**Primary metabolites in roots of hydroponically grown Arabidopsis thaliana Col-0**

Roots were harvested from Columbia (Col-0) Arabidopsis thaliana plants grown in hydroponic culture under long days at 21 °C, four and a half weeks after sowing. Frozen roots were extracted with methanol, chloroform and water and analysed by gas chromatography time-of-flight mass spectrometry for primary metabolites.

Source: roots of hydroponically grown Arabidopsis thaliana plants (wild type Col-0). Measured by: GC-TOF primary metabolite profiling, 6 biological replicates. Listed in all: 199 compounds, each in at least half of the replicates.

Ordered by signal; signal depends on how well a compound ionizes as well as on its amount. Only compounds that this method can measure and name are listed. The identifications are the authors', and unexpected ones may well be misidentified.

Rank,Compound
1,Ethanolamine
2,Malic acid
3,myo-Inositol
4,Citric acid
5,Fructose
6,Phosphate
7,4-Aminobutyric acid
8,Alanine
9,Glucose
10,Galactinol
11,Pyroglutamic acid
12,Glycerol
13,Glutamine
14,Aspartic acid
15,Fumaric acid
16,beta-Sitosterol
17,Ribose
18,Palmitic acid
19,Leucine
20,Valine
21,Serine
22,Adenine
23,Maltose
24,Shikimic acid
25,Glyceric acid
26,Isoleucine
27,Succinic acid
28,Putrescine
29,Dehydroascorbic acid
30,Glycerol 3-galactoside
31,Tyrosine
32,Tyramine
33,Threonine
34,Uridine
35,Phenylalanine
36,Glycine
37,Spermidine
38,2-Pyrrolidinone
39,Adenosine
40,Glycerol 3-phosphate
41,2-Oxoglutaric acid
42,Proline
43,Xylose
44,MG 18:1
45,Phytol
46,Galactonic acid
47,6-Deoxyglucose
48,Lactic acid
49,Methionine
50,Methionine sulfoxide
51,Sorbitol
52,Glucose 1-phosphate
53,Pelargonic acid
54,"1,3-Diaminopropane"
55,Linolenic acid
56,Guanine
57,Trehalose
58,Urea
59,Asparagine
60,beta-Alanine
61,Pentose
62,Pyrophosphate
63,Tryptophan
64,Stigmasterol
65,Ornithine
66,Glucose 6-phosphate
67,Linoleic acid
68,Fucose
69,Heptadecanoic acid
70,Glutamic acid
71,Nicotinic acid
72,N-Acetylmannosamine
73,Phosphoethanolamine
74,Guanosine
75,Lysine
76,Allantoic acid
77,Citrulline
78,Lauric acid
79,Glucoheptulose
80,Glucuronic acid
81,Fructose 6-phosphate
82,1-Methylgalactose
83,Tetracosane
84,Isocitric acid
85,Xylonic acid
86,Pentitol
87,"2,5-Dihydroxypyrazine"
88,Xylulose
89,Lignoceric acid
90,Methyl galactoside
91,3-Hydroxy-3-methylglutaric acid
92,Isoleucyl-isoleucine
93,Uracil
94,Inositol 4-phosphate
95,Pseudouridine
96,Lactitol
97,Adipic acid
98,Gentiobiose
99,Cholesterol
100,2-Hydroxyvaleric acid
101,2-Oxoadipic acid
102,Lyxitol
103,Erythronic acid
104,Lactobionic acid
105,Aconitic acid
106,MG 16:0
107,Myristic acid
108,Coniferin
109,Hypoxanthine
110,Galacturonic acid
111,Glycolic acid
112,Dihydroxyacetone
113,N-Methylethanolamine
114,Gluconic acid
115,3-Hydroxypropionic acid
116,Xylonolactone
117,Levoglucosan
118,Scopoletin
119,Spermine
120,Glycerol 2-phosphate
121,Arabitol
122,"1,2,4-Benzenetriol"
123,Glucaric acid
124,Biuret
125,Sucrose
126,MG 18:0
127,Salicylic acid
128,Isothreonic acid
129,Pipecolic acid
130,4-Hydroxybenzoic acid
131,Threonic acid
132,Oleic acid
133,3-Cyanoalanine
134,UDP-N-acetylglucosamine
135,Mannosylglycerate
136,2-Hydroxyglutaric acid
137,Lactose
138,Erythritol
139,Ascorbic acid
140,Isoribose
141,"3-Aminopiperidine-2,6-dione"
142,Cadaverine
143,Ribonic acid
144,Maleic acid
145,Gluconic acid lactone
146,Hexacosanoic acid
147,Palmitoleic acid
148,Thymidine
149,Ribose 5-phosphate
150,Linoleic acid methyl ester
151,Mucic acid
152,Azelaic acid
153,Ribitol
154,"3,4-Dihydroxybenzoic acid"
155,2-Ketoisocaproic acid
156,Phenylethylamine
157,Hydroquinone
158,Citramalic acid
159,Naringenin 7-glucoside
160,"2,3-Dihydroxypyridine"
161,Gly-Pro
162,Galactose 6-phosphate
163,Glycyl-Tyrosine
164,2-Aminoadipic acid
165,Glutaric acid
166,Isomaltose
167,Nicotianamine
168,Hypotaurine
169,Erythronic acid lactone
170,N-Acetylgalactosamine
171,Homocystine
172,Homoglutamine
173,Tagatose
174,Gamma-tocopherol
175,O-Acetylserine
176,Homoserine
177,Aminomalonic acid
178,Cytidine
179,5'-Methylthioadenosine
180,Uric acid
181,alpha-Tocopherol
182,"2,3-Dihydroxybutanoic acid"
183,Ferulic acid
184,Raffinose
185,Methylmaleic acid
186,3-Aminoisobutyric acid
187,Nicotinamide
188,4-Hydroxybutyric acid
189,Sinapic acid
190,Picolinic acid
191,Malonic acid
192,Erythrose
193,Melibiose
194,Tyrosol
195,Agmatine
196,4-Aminobenzoic acid
197,cis-Sinapic acid
198,Dihydroxymalonic acid
199,Triacontanol

Malic acid, citric acid, myo-inositol and inorganic phosphate rank near the top, the phosphate fitting a nutrient-absorbing organ bathed in hydroponic solution. Intensities are peak heights of selected ions, so ranks between different compounds are only approximate.